PA2971 Large ribosomal RNA subunit accumulation protein YceD in Pseudomonas aeruginosa

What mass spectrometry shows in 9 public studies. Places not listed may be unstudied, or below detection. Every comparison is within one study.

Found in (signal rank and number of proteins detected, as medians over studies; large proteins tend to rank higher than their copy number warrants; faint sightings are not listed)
* intracellular in epithelial cells (Pseudomonas aeruginosa with Homo sapiens) [no. 1500 of 4200 (1 study)]
* cultured cells [no. 1600 of 3300 (7 studies, 610 to 2500)]
* cultured cells (Pseudomonas aeruginosa with Pseudomonas phage phiKZ) [no. 1800 of 3000 (2 studies, 1600 to 1900)]

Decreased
* carbenicillin (4 h) vs untreated 4 h control [Pseudomonas aeruginosa clinical isolate LESB58 grown in cation-adjusted Mueller-Hinton broth]: 1.6x (n=4)

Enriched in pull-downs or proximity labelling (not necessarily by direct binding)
* DXPS-ABP 1 adduct pull-down vs biotin control [pull-downs from Pseudomonas aeruginosa PAO1 lysate with immobilized DXPS-ABP 1 adducts]: 2.9x (n=3, technical repeats)